## Gallus gallus Uncharacterized protein (LOC424109) [F1NSB1]

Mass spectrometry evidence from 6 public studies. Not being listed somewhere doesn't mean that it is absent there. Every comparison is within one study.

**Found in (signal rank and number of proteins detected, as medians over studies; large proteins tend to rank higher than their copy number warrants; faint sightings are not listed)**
DT40 cells	no. 1700 of 5100 (2 studies, 1500 to 1800)
liver	no. 1900 of 5300 (1 study)
midbrain	no. 2600 of 5800 (1 study)
chondrogenic micromass culture	no. 2700 of 5900 (1 study)

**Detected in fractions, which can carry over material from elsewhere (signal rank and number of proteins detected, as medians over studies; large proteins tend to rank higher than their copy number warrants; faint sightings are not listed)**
DT40 cells, chromatin	no. 980 of 5700 (1 study)

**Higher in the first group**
chondrogenic micromass cultures from chicken embryonic limb bud chondroprogenitor cells; day 15 vs day 1 of chondrogenic culture: 2.6-fold (n=3)
chondrogenic micromass cultures from chicken embryonic limb bud chondroprogenitor cells; day 6 vs day 1 of chondrogenic culture: 1.7-fold (n=3)

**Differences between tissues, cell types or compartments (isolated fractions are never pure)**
Gallus gallus embryo cells; migrasomes (trypsin) vs cell body: 1.6-fold lower (n=2)